# Small molecules in human stem cell-derived glutamatergic neurons (positive-mode LC-MS)

Excitatory glutamatergic neurons were derived in culture from human embryonic and induced pluripotent stem cells, kept in 3N neural medium and extracted whole for metabolite profiling; neurons from both sources are combined on this page. Compounds were detected by reversed-phase liquid chromatography with positive-mode electrospray.

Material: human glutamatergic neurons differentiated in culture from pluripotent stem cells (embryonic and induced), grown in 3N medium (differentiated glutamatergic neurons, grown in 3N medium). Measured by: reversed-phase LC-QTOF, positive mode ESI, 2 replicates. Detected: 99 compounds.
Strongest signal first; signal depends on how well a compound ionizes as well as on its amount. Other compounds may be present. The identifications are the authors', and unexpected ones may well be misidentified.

| rank | name | seen in |
| --- | --- | --- |
| 1 | Isoleucine | 2/2 |
| 2 | Tyrosine | 2/2 |
| 3 | 3-Hydroxy-3-methylglutaric acid | 2/2 |
| 4 | Tryptophan | 2/2 |
| 5 | Methionine | 2/2 |
| 6 | Pantothenic acid | 2/2 |
| 7 | Spermidine | 2/2 |
| 8 | 3-Dehydroxycarnitine | 2/2 |
| 9 | NAD+ | 2/2 |
| 10 | Valine | 2/2 |
| 11 | Pyridoxine | 2/2 |
| 12 | N-Acetylmannosamine | 2/2 |
| 13 | Creatine | 2/2 |
| 14 | Phosphocholine | 2/2 |
| 15 | Nicotinamide | 2/2 |
| 16 | Glutathione disulfide | 2/2 |
| 17 | 5-Aminopentanoic acid | 2/2 |
| 18 | Thiamine | 2/2 |
| 19 | Proline | 2/2 |
| 20 | N-Acetylserine | 2/2 |
| 21 | Acetylcarnitine | 2/2 |
| 22 | PC 16:0_18:0 | 2/2 |
| 23 | Butyrylcarnitine (tentative) | 2/2 |
| 24 | Adenosine | 2/2 |
| 25 | Glucose | 1/2 |
| 26 | LPC 16:0 | 2/2 |
| 27 | Pyridoxal | 2/2 |
| 28 | S-Adenosylmethionine | 2/2 |
| 29 | Spermine | 2/2 |
| 30 | Cholesterol | 2/2 |
| 31 | ADP | 2/2 |
| 32 | Lysine | 2/2 |
| 33 | Glutamic acid | 2/2 |
| 34 | Isovalerylcarnitine (tentative) | 2/2 |
| 35 | Guanine | 2/2 |
| 36 | Pyroglutamic acid | 1/2 |
| 37 | AMP | 2/2 |
| 38 | Acetylcholine | 2/2 |
| 39 | Arginine | 2/2 |
| 40 | Phenylalanine | 2/2 |
| 41 | N-Acetylaspartic acid | 2/2 |
| 42 | Carnitine | 2/2 |
| 43 | MG 18:1 | 2/2 |
| 44 | N-Methylaspartic acid | 2/2 |
| 45 | 5-Hydroxyindoleacetic acid | 2/2 |
| 46 | 1-Methylnicotinamide | 2/2 |
| 47 | 5-Hydroxytryptophan | 2/2 |
| 48 | Glucosamine | 1/2 |
| 49 | Inosine | 2/2 |
| 50 | Purine | 1/2 |
| 51 | 5'-Methylthioadenosine | 2/2 |
| 52 | Histidine | 2/2 |
| 53 | Vitamin B12 | 2/2 |
| 54 | Dephospho-CoA | 2/2 |
| 55 | Aspartic acid | 2/2 |
| 56 | Azelaic acid | 2/2 |
| 57 | Glutarylcarnitine (tentative) | 2/2 |
| 58 | Erythritol | 2/2 |
| 59 | Oleic acid | 2/2 |
| 60 | UDP-N-acetylglucosamine | 2/2 |
| 61 | Ethanolamine | 2/2 |
| 62 | FAD | 2/2 |
| 63 | Threonine | 2/2 |
| 64 | Pyridoxal phosphate | 2/2 |
| 65 | Choline | 2/2 |
| 66 | CAR 3:0 (tentative) | 1/2 |
| 67 | Sarcosine | 2/2 |
| 68 | CDP-choline | 2/2 |
| 69 | Kynurenine | 2/2 |
| 70 | N-Acetylmethionine | 2/2 |
| 71 | Citric acid | 2/2 |
| 72 | N-Acetylglutamic acid | 2/2 |
| 73 | Glycerophosphocholine | 2/2 |
| 74 | gamma-Linolenic acid or N-Acetylgalactosamine | 2/2 |
| 75 | Hypoxanthine | 1/2 |
| 76 | gamma-Glutamylcysteine | 2/2 |
| 77 | Guanosine | 2/2 |
| 78 | GDP-glucose | 2/2 |
| 79 | alpha-Tocopherol | 1/2 |
| 80 | Allothreonine | 2/2 |
| 81 | Phosphoethanolamine | 1/2 |
| 82 | S-Adenosylhomocysteine | 2/2 |
| 83 | MG 14:0 | 2/2 |
| 84 | Mannose 6-phosphate | 2/2 |
| 85 | Ornithine | 1/2 |
| 86 | GMP | 1/2 |
| 87 | Thymidine | 1/2 |
| 88 | Phosphocreatine | 1/2 |
| 89 | N-alpha-Acetyllysine | 2/2 |
| 90 | Adipic acid | 2/2 |
| 91 | 5-Methyltetrahydrofolic acid | 1/2 |
| 92 | Elaidic acid | 1/2 |
| 93 | 25-Hydroxycholesterol | 1/2 |
| 94 | PE 16:0_16:0 | 1/2 |
| 95 | CAR 18:0 (tentative) | 2/2 |
| 96 | 3-Methylhistidine or 1-Methylhistidine | 1/2 |
| 97 | CMP | 1/2 |
| 98 | Biliverdin | 1/2 |
| 99 | Hydroxylysine | 1/2 |

Isoleucine dominates the signal, with tyrosine, tryptophan and methionine next. Carnitine and several short-chain acylcarnitines (acetyl-, butyryl-, isovaleryl-) are detected along with creatine, pointing to fatty acid and amino acid oxidation and energy buffering. Several acylcarnitine names are tentative, and electrospray response differs between compounds, so ranks are not direct amounts.